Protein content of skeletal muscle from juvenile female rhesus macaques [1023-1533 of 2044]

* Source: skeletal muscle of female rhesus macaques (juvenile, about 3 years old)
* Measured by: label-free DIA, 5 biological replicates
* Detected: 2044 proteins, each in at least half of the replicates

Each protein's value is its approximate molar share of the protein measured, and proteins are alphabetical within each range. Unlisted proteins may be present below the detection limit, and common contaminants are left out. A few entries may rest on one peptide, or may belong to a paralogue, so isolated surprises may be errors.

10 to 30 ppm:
* A0A1D5Q138
* A0A1D5Q1D2
* A0A1D5Q1W7
* A0A1D5Q284
* A0A1D5Q294
* A0A1D5Q2R6, Purine rich element binding protein A
* A0A1D5Q3R9
* A0A1D5Q4G7
* A0A1D5Q4I5
* A0A1D5Q6M3
* A0A1D5Q7E8
* A0A1D5Q808
* A0A1D5Q8A0
* A0A1D5Q901
* A0A1D5QDU0
* A0A1D5QGB2
* A0A1D5QJ12
* A0A1D5QP73
* A0A1D5QS32
* A0A1D5QTJ6
* A0A1D5QU77
* A0A1D5QUZ8
* A0A1D5QY25
* A0A1D5R1D9
* A0A1D5R2B9
* A0A1D5RE69, NADH dehydrogenase [ubiquinone] 1 beta subcomplex subunit 8, mitochondrial
* A0A1D5RGM3
* A0A1D5RIU6
* A0A1D5RK31
* A2M, Alpha-2-macroglobulin
* ABLIM2, Actin-binding LIM protein 2
* ACADSB, Short/branched chain specific acyl-CoA dehydrogenase, mitochondrial
* AHCYL2, Adenosylhomocysteinase
* AHSA1, Activator of 90 kDa heat shock protein ATPase homolog 1
* ANXA4, Annexin
* AP2S1, AP-2 complex subunit sigma
* APIP, Methylthioribulose-1-phosphate dehydratase
* ARPC4, Actin-related protein 2/3 complex subunit 4
* C5H4orf54, Chromosome 5 C4orf54 homolog
* CAMK2G, calcium/calmodulin-dependent protein kinase
* CARM1, Histone-arginine methyltransferase CARM1
* CAVIN2, Caveolae associated protein 2
* CCT2, T-complex protein 1 subunit beta
* CCT5, T-complex protein 1 subunit epsilon
* CEP131, Centrosomal protein 131
* CHMP1B, Charged multivesicular body protein 1b
* CMYA5, Cardiomyopathy-associated protein 5
* COPS5, COP9 signalosome complex subunit 5
* COPS6, COP9 signalosome complex subunit 6
* CPT1B, Carnitine O-palmitoyltransferase 1, muscle isoform
* CRELD1, protein disulfide-isomerase
* CRIP1, Cysteine-rich protein 1
* CSE1L, Exportin-2
* DAG1, Dystroglycan 1
* DARS1, Aspartate--tRNA ligase, cytoplasmic
* DBT, Dihydrolipoamide acetyltransferase component of pyruvate dehydrogenase complex
* DCTN1, Dynactin subunit 1
* DCXR, L-xylulose reductase
* DDOST, Dolichyl-diphosphooligosaccharide--protein glycosyltransferase 48 kDa subunit
* DDX17, RNA helicase
* EGK_00555, ADP-ribosylhydrolase ARH3
* EGK_00602, Cytosolic 5'-nucleotidase 1A
* EGK_03786, Proliferation-associated protein 2G4
* EGK_06100, Scaffold-attachment factor A2
* EGK_06982, NLR family member X1
* EGK_10043, small monomeric GTPase
* EGK_10563, 26S proteasome non-ATPase regulatory subunit 8
* EGK_13191, 1-acyl-sn-glycerol-3-phosphate acyltransferase gamma
* EGK_14701, RNA helicase
* EGK_17229, Calnexin
* EGK_18377, Iron-sulfur cluster assembly 2 homolog, mitochondrial
* EIF2S3, protein-synthesizing GTPase
* EML1, EMAP like 1
* ENSA, Alpha-endosulfine
* F6PTL4
* F6Q7J4
* F6T7J4
* F6TSQ5
* F6W0F3, Large ribosomal subunit protein eL34
* F6W1J6
* F6WPP9
* F6Y3G0
* F6Z6Q9
* F7BG53
* F7C5U8
* F7CWR5
* F7EU16
* F7FGC5
* F7FNK7, 40S ribosomal protein S25
* F7FQN1
* F7FVD5
* F7GF27
* F7HQD3
* F7HUG4
* FAHD1, Oxaloacetate tautomerase FAHD1, mitochondrial
* FECH, Ferrochelatase
* FGD6, FYVE, RhoGEF and PH domain-containing protein 6
* FLOT1, Flotillin
* FSD2, Fibronectin type III and SPRY domain-containing protein 2
* G7NS35
* GATM, Glycine amidinotransferase
* GMPPB, Mannose-1-phosphate guanylyltransferase catalytic subunit beta
* GMPR, GMP reductase
* HIBCH, 3-hydroxyisobutyryl-CoA hydrolase
* HPX, Hemopexin
* HSP90AA1, Heat shock protein HSP 90-alpha isoform 2
* HSPB3, Heat shock protein beta-3
* I2CYY2
* IARS, Isoleucine--tRNA ligase, cytoplasmic
* ISOC1, Isochorismatase domain-containing protein 1
* JPH1, Junctophilin-1
* KPNA3, Importin subunit alpha
* KPNB1, Importin subunit beta-1
* LCMT1, Leucine carboxyl methyltransferase 1
* LGALS3, Galectin
* LMOD2, Leiomodin-2
* LOC695267, Supervillin
* LOC696134, Uncharacterized protein
* LOC705696, Eukaryotic translation initiation factor 3 subunit C
* LOC706480, Nucleosome assembly protein 1-like 1
* LOC714226, Uncharacterized protein
* LOC717946, U8 snoRNA-decapping enzyme
* LRRC47, Leucine-rich repeat-containing protein 47
* MACROH2A1, MacroH2A.1 histone
* MAT2A, S-adenosylmethionine synthase
* MCU, Calcium uniporter protein
* MLIP, Muscular LMNA interacting protein
* MSN, Moesin
* MTPN, Myotrophin
* MYH7, Myosin-7
* MYO18A, Unconventional myosin-XVIIIa
* NAP1L4, Nucleosome assembly protein 1 like 4
* NDUFA1, NADH dehydrogenase [ubiquinone] 1 alpha subcomplex subunit 1
* OPA1, Dynamin-like GTPase OPA1, mitochondrial
* ORM1, Alpha-1-acid glycoprotein
* PALLD, Palladin
* PBLD, Phenazine biosynthesis-like domain-containing protein
* PCCA, Propionyl-CoA carboxylase alpha chain, mitochondrial
* PCYOX1, Prenylcysteine oxidase 1
* PDLIM1, PDZ and LIM domain 1
* PDXK, Pyridoxal kinase
* PFDN2, Prefoldin subunit 2
* PFDN5, Prefoldin subunit 5
* PGM5, Phosphoglucomutase 5
* PGRMC2, Membrane-associated progesterone receptor component 2
* PLAA, Phospholipase A-2-activating protein
* PLBD1, Phospholipase B-like
* PLCD4, Phosphoinositide phospholipase C
* PPA2, Inorganic pyrophosphatase
* PPME1, Protein phosphatase methylesterase 1
* PPP1R14C, Protein phosphatase 1 regulatory subunit 14
* PPP1R1A, Protein phosphatase 1 regulatory subunit 1A
* PPP1R27, Protein phosphatase 1 regulatory subunit 27
* PPP1R7, Protein phosphatase 1 regulatory subunit 7
* PPP2R2A, Serine/threonine-protein phosphatase 2A 55 kDa regulatory subunit B
* PRKAB2, 5'-AMP-activated protein kinase subunit beta-2
* PSMB3, Proteasome subunit beta
* PSMD11, 26S proteasome non-ATPase regulatory subunit 11
* PSMD12, 26S proteasome non-ATPase regulatory subunit 12
* PSMD2, 26S proteasome non-ATPase regulatory subunit 2
* PSMD7, 26S proteasome non-ATPase regulatory subunit 7
* PTCD2, Pentatricopeptide repeat-containing protein 2, mitochondrial
* PTGES2, Prostaglandin E synthase 2
* PVALB, Parvalbumin
* RAP1A, small monomeric GTPase
* RBM20, RNA-binding protein 20
* RMDN1, Regulator of microtubule dynamics protein 1
* RPL3, 60S ribosomal protein L3
* RPL6, 60S ribosomal protein L6
* RPS6KA3, Ribosomal protein S6 kinase
* RTCB, RNA-splicing ligase RtcB homolog
* SARS1, Serine--tRNA ligase, cytoplasmic
* SCARB2, Scavenger receptor class B member 2
* SCRN3, Secernin 3
* SEC14L2, SEC14 like lipid binding 2
* SEC23A, Protein transport protein SEC23
* SEPTIN11, Septin
* SERBP1, SERPINE1 mRNA binding protein 1
* SGCG, Gamma-sarcoglycan
* SLC25A20, Mitochondrial carnitine/acylcarnitine carrier protein
* SOD3, Superoxide dismutase [Cu-Zn]
* SPTB, Spectrin beta chain
* SUN1, Sad1 and UNC84 domain containing 1
* TMCO1, Calcium load-activated calcium channel
* TMEM11, Transmembrane protein 11
* TMEM126A, Transmembrane protein 126A
* TMEM198, Transmembrane protein 198
* TMEM43, Transmembrane protein 43
* TPP2, Tripeptidyl-peptidase 2
* TXNDC5, Thioredoxin domain-containing protein 5
* ZNF407, Zinc finger protein 407

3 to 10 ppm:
* A0A1D5Q193
* A0A1D5Q2A1
* A0A1D5Q3N7
* A0A1D5Q3R0
* A0A1D5Q3T2
* A0A1D5Q4F5
* A0A1D5Q4K0
* A0A1D5Q5J0
* A0A1D5Q622
* A0A1D5Q6B6, Large ribosomal subunit protein eL24
* A0A1D5Q7F7
* A0A1D5Q7S9
* A0A1D5Q801
* A0A1D5Q839
* A0A1D5Q851
* A0A1D5Q8M5
* A0A1D5Q8W3
* A0A1D5Q909
* A0A1D5QB80
* A0A1D5QEU0
* A0A1D5QEX3
* A0A1D5QJB5
* A0A1D5QKM8
* A0A1D5QKS6
* A0A1D5QN20
* A0A1D5QNG0
* A0A1D5QNX0, Small ribosomal subunit protein eS17
* A0A1D5QQ74
* A0A1D5QR02
* A0A1D5QS02
* A0A1D5QS13
* A0A1D5QUD4
* A0A1D5QW71
* A0A1D5R084
* A0A1D5R0U8
* A0A1D5R3Z1
* A0A1D5R4Q7
* A0A1D5R5M1
* A0A1D5R645
* A0A1D5R6B9
* A0A1D5R6V5
* A0A1D5R894
* A0A1D5R913
* A0A1D5RA07, Apolipoprotein L5
* A0A1D5RAA7
* A0A1D5RAS0
* A0A1D5RDC1
* A0A1D5RDT2
* A0A1D5RFU2
* A0A1D5RGR5
* A0A1I7Q478
* AARS1, Alanine--tRNA ligase
* ABCB7, Iron-sulfur clusters transporter ABCB7, mitochondrial
* ABCE1, ATP-binding cassette sub-family E member 1
* ABHD14B, Putative protein-lysine deacylase ABHD14B
* ACACB, acetyl-CoA carboxylase
* ACTR1A, Actin related protein 1A
* ACTR1B, Actin related protein 1B
* ACTR3, Actin-related protein 3
* ADHFE1, Hydroxyacid-oxoacid transhydrogenase, mitochondrial
* ADI1, Acireductone dioxygenase
* ADIPOQ, Adiponectin, C1Q and collagen domain containing
* ADK, Adenosine kinase
* AKAP1, A-kinase anchor protein 1, mitochondrial
* AKR7L, Aldo-keto reductase family 7, member A2 (aflatoxin aldehyde reductase)
* ALDH1B1, aldehyde dehydrogenase (NAD(+))
* ANK2, Ankyrin 2
* ANK3, Ankyrin 3
* APEH, Acylamino-acid-releasing enzyme
* APMAP, Adipocyte plasma membrane-associated protein
* ARL8B, ADP-ribosylation factor-like protein 8B
* ARPC2, Arp2/3 complex 34 kDa subunit
* ART3, NAD(P)(+)--arginine ADP-ribosyltransferase
* ATAD1, Outer mitochondrial transmembrane helix translocase
* ATL2, Atlastin GTPase 2
* BOLA1, BolA-like protein 1
* BZW1, Basic leucine zipper and W2 domains 1
* C10orf116, Adipose specific 2
* CARNS1, Carnosine synthase 1
* CCBL1, Kynurenine--oxoglutarate transaminase 1
* CCDC124, Coiled-coil domain containing 124
* CD38, ADP-ribosyl cyclase/cyclic ADP-ribose hydrolase 1
* CDV3, Protein CDV3 homolog isoform b
* CHCHD7, Coiled-coil-helix-coiled-coil-helix domain-containing protein 7
* CHP1, Calcineurin like EF-hand protein 1
* CLU, Clusterin
* CLYBL, Citramalyl-CoA lyase, mitochondrial
* CMA1, Chymase
* CNN1, Calponin
* COPS2, COP9 signalosome complex subunit 2
* COPS3, COP9 signalosome complex subunit 3
* COQ5, 2-methoxy-6-polyprenyl-1,4-benzoquinol methylase, mitochondrial
* COX16, Cytochrome c oxidase assembly protein COX16 homolog, mitochondrial
* COX19, Cytochrome c oxidase assembly protein COX19
* CPA3, Carboxypeptidase A3
* CPT2, Carnitine O-palmitoyltransferase 2, mitochondrial
* CRYL1, L-gulonate 3-dehydrogenase
* CSDE1, Cold shock domain-containing protein E1
* CTBP1, C-terminal-binding protein 1
* CTTN, Src substrate cortactin
* CUL1, Cullin-1
* DHRS11, Dehydrogenase/reductase SDR family member 11
* DHX9, ATP-dependent RNA helicase A
* DMAC2L, ATP synthase subunit s, mitochondrial
* DNAJA2, DnaJ homolog subfamily A member 2
* DNM2, Dynamin-2
* DRG2, Developmentally-regulated GTP-binding protein 2
* DUSP23, Dual specificity protein phosphatase 23
* DUSP29, Dual specificity phosphatase 29
* DYNLT1, Dynein light chain Tctex-type 1
* ECPAS, Proteasome adapter and scaffold protein ECM29
* EGK_00589, Ras-related GTP-binding protein
* EGK_01349, Tropomyosin alpha-3 chain
* EGK_04130, Thioredoxin reductase 1, cytoplasmic
* EGK_04889, Nucleolin
* EGK_05339, Polyribonucleotide nucleotidyltransferase 1, mitochondrial
* EGK_05658, LIM and senescent cell antigen-like-containing domain protein
* EGK_06115, Neuroblast differentiation-associated protein AHNAK
* EGK_06335, Very-long-chain 3-oxoacyl-CoA reductase
* EGK_06964, Probable ATP-dependent RNA helicase DDX6
* EGK_07498, Endoplasmic reticulum resident protein 44
* EGK_08760, Amine oxidase
* EGK_09989, Far upstream element-binding protein 2
* EGK_10827, PLA2c domain-containing protein
* EGK_12043, RING-box protein 2
* EGK_12556, GP-PDE domain-containing protein
* EGK_12681, EF-hand domain-containing protein
* EGK_12869, GTP-binding protein REM 2
* EGK_14008, Mitochondrial-processing peptidase subunit beta
* EGK_14054, Protein phosphatase 1 regulatory subunit 3A
* EGK_14422, Tubulin beta chain
* EGK_15361, Laminin subunit alpha-2
* EGK_15656, Large ribosomal subunit protein uL6
* EGK_18009, Protein arginine N-methyltransferase 5
* EGK_18338, Tetratricopeptide repeat protein 9A
* EGK_18389, Acylphosphatase
* EGK_18575, Eukaryotic translation initiation factor 5
* EGK_19921, Sorbin and SH3 domain containing 1
* EGK_20076, Nebulin-related-anchoring protein
* EGK_20384, Peptidyl-prolyl cis-trans isomerase D
* EHD1, EH domain-containing protein 1
* EIF2B3, Translation initiation factor eIF2B subunit gamma
* EIF2S2, Eukaryotic translation initiation factor 2 subunit 2
* EIF3F, Eukaryotic translation initiation factor 3 subunit F
* ELAVL1, ELAV-like protein
* EMC3, ER membrane protein complex subunit 3
* ERI3, ERI1 exoribonuclease 3
* ERLIN2, Erlin
* F6PTJ8
* F6QES9
* F6T5P5
* F6T9P0
* F6TG20
* F6TM49
* F6VSH3
* F6WIE8
* F6WZE8
* F6ZX97, Triadin
* F7F880
* F7FVR3
* F7G304
* F7GJF0
* F7GJL7
* F7GTZ5
* F7H436
* F7HJF7
* F7HKB4
* F7HMG3
* F7HQM6
* FAH, Fumarylacetoacetase
* FAM186B, Family with sequence similarity 186 member B
* FARSB, Phenylalanine--tRNA ligase beta subunit
* FBLN5, Fibulin-5
* FKBP4, peptidylprolyl isomerase
* FKBP5, peptidylprolyl isomerase
* FLNB, Filamin B
* FSCN1, Fascin
* FYCO1, FYVE and coiled-coil domain-containing protein 1
* G3BP1, Ras GTPase-activating protein-binding protein 1
* GALM, Aldose 1-epimerase
* GCAT, 2-amino-3-ketobutyrate coenzyme A ligase, mitochondrial
* GHITM, Growth hormone-inducible transmembrane protein
* GNPDA1, Glucosamine-6-phosphate isomerase
* GPHN, Gephyrin
* GPS1, COP9 signalosome complex subunit 1
* GRPEL1, GrpE protein homolog
* GSS, Glutathione synthetase
* GSTZ1, maleylacetoacetate isomerase
* HARS1, Histidine--tRNA ligase, cytoplasmic
* HDGF, Heparin binding growth factor
* HNRNPA0, Heterogeneous nuclear ribonucleoprotein A0
* HNRNPF, Heterogeneous nuclear ribonucleoprotein F
* HNRNPH3, Heterogeneous nuclear ribonucleoprotein H3 isoform a
* HNRNPM, Heterogeneous nuclear ribonucleoprotein M
* HSD17B4, Peroxisomal multifunctional enzyme type 2
* IDE, Insulin-degrading enzyme
* ILF2, Interleukin enhancer-binding factor 2
* ILF3, Interleukin enhancer binding factor 3
* ILK, Scaffold protein ILK
* IMPDH2, Inosine-5'-monophosphate dehydrogenase
* IPO7, Importin 7
* ITGB1, Integrin beta
* JAGN1, Protein jagunal homolog 1
* JPT1, Jupiter microtubule associated homolog 1
* KLHL31, Kelch-like protein 31
* LANCL2, LanC-like protein 2
* LAP3, Cytosol aminopeptidase
* LASP1, LIM and SH3 domain protein 1
* LMAN1, Lectin, mannose binding 1
* LMAN2, Lectin, mannose binding 2
* LNPEP, Leucyl-cystinyl aminopeptidase
* LOC695887, Rab5 GDP/GTP exchange factor
* LOC702125, AAA+ ATPase domain-containing protein
* LOC711174, Large ribosomal subunit protein eL21
* LOC721200, Uncharacterized protein
* LSM7, U6 snRNA-associated Sm-like protein LSm7
* Mamu-A, MHC class I antigen
* Mamu-DRA1, MHC class II antigen
* MAP2K3, mitogen-activated protein kinase kinase
* MARC2, Mitochondrial amidoxime reducing component 2
* MAT2B, Methionine adenosyltransferase 2 subunit beta
* MECR, Enoyl-[acyl-carrier-protein] reductase, mitochondrial
* MPC1, Mitochondrial pyruvate carrier
* MRPL19, Large ribosomal subunit protein bL19m
* MRPL53, Large ribosomal subunit protein mL53
* MRPS26, Small ribosomal subunit protein mS26
* MYH11, Myosin-11
* MYH14, Myosin heavy chain 14
* MYO1C, Unconventional myosin-Ic
* NFU1, NFU1 iron-sulfur cluster scaffold homolog, mitochondrial
* NIT1, Deaminated glutathione amidase
* NME3, Nucleoside diphosphate kinase
* NPEPL1, Probable aminopeptidase NPEPL1
* NPLOC4, Nuclear protein localization protein 4 homolog
* NQO1, NAD(P)H dehydrogenase [quinone] 1
* NUBP2, NUBP iron-sulfur cluster assembly factor 2, cytosolic
* NUDT2, Bis(5'-nucleosyl)-tetraphosphatase [asymmetrical]
* OPLAH, 5-oxoprolinase, ATP-hydrolysing
* PAFAH1B3, Platelet-activating factor acetylhydrolase IB subunit alpha1
* PCYT2, ethanolamine-phosphate cytidylyltransferase
* PGLS, 6-phosphogluconolactonase
* PITPNA, Phosphatidylinositol transfer protein alpha isoform
* PKLR, Pyruvate kinase
* PLG, Plasminogen
* PLP2, Proteolipid protein 2
* PPM1F, Protein phosphatase 1F
* PPP1R2, Protein phosphatase 1 regulatory inhibitor subunit 2
* PPP5C, Serine/threonine-protein phosphatase
* PRKAG3, Protein kinase AMP-activated non-catalytic subunit gamma 3
* PRKCSH, Glucosidase 2 subunit beta
* PROSC, Pyridoxal phosphate homeostasis protein
* PRPSAP2, Phosphoribosyl pyrophosphate synthase-associated protein 2
* PSMD1, 26S proteasome non-ATPase regulatory subunit 1
* PSMD13, 26S proteasome non-ATPase regulatory subunit 13
* PTCD3, Small ribosomal subunit protein mS39
* PTER, N-acetyltaurine hydrolase
* QARS1, Glutamine--tRNA ligase
* REEP5, Receptor expression-enhancing protein
* RNF123, E3 ubiquitin-protein ligase RNF123
* RNPEP, Aminopeptidase B
* RPL35, Large ribosomal subunit protein uL29
* RPL4, Large ribosomal subunit protein uL4
* RPL7, Large ribosomal subunit protein uL30
* RPL8, Large ribosomal subunit protein uL2
* RRAD, GTP-binding protein RAD
* RTCA, RNA 3'-terminal phosphate cyclase
* RTN3, Reticulon
* SBDS, Ribosome maturation protein SBDS
* SCRN2, Secernin-2
* SERPINA3, Alpha-1-antichymotrypsin
* SERPINC1, Antithrombin-III
* SERPING1, Plasma protease C1 inhibitor
* SFPQ, Splicing factor proline and glutamine rich
* SLC25A43, Solute carrier family 25 member 43
* SLC2A4, Solute carrier family 2, facilitated glucose transporter member 4
* SNRPB, Small nuclear ribonucleoprotein-associated protein
* SNRPD2, Small nuclear ribonucleoprotein Sm D2
* SPTAN1, Spectrin alpha chain, non-erythrocytic 1
* SQSTM1, Sequestosome-1
* SRSF7, Serine and arginine rich splicing factor 7
* SSBP1, Single-stranded DNA-binding protein, mitochondrial
* SSR1, Translocon-associated protein subunit alpha
* STT3B, Dolichyl-diphosphooligosaccharide--protein glycosyltransferase subunit STT3B
* STX7, Syntaxin-7
* SULT1A3, Sulfotransferase
* SURF4, Surfeit locus protein 4
* SVIL, Supervillin
* TFAM, Transcription factor A, mitochondrial
* TIMM21, Mitochondrial import inner membrane translocase subunit Tim21
* TIMM9, Mitochondrial import inner membrane translocase subunit
* TINAGL1, Tubulointerstitial nephritis antigen-like isoform 1
* TLN2, Talin 2
* TMED10, Transmembrane emp24 domain-containing protein 10
* TMEM143, Transmembrane protein 143
* TMEM167A, Protein kish
* TMEM33, Transmembrane protein 33
* TMEM38B, Transmembrane protein 38B
* TMEM70, Transmembrane protein 70
* TMX1, Thioredoxin-related transmembrane protein 1
* TOMM70, Mitochondrial import receptor subunit TOM70
* TPD52L2, TPD52 like 2
* TXN2, Thioredoxin, mitochondrial
* TXNRD2, thioredoxin-disulfide reductase (NADPH)
* U2AF2, Splicing factor U2AF subunit
* UBAC1, Ubiquitin-associated domain-containing protein 1
* UBE2I, Ubiquitin conjugating enzyme E2 I
* UBE3A, Ubiquitin-protein ligase E3A
* UCHL3, Ubiquitin carboxyl-terminal hydrolase
* USO1, General vesicular transport factor p115
* USP9X, ubiquitinyl hydrolase 1
* VAMP3, Vesicle associated membrane protein 3
* VKORC1L1, vitamin-K-epoxide reductase (warfarin-sensitive)
* VMA21, Vacuolar ATPase assembly integral membrane protein VMA21
* VPS25, Vacuolar protein-sorting-associated protein 25
* VPS29, Vacuolar protein sorting-associated protein 29
* VPS35, Vacuolar protein sorting-associated protein 35
* WARS1, Solute carrier family 25 member 47
* YKT6, Synaptobrevin homolog YKT6
* ZADH2, 15-oxoprostaglandin 13-reductase
* ZNF592, Alpha-protein kinase 3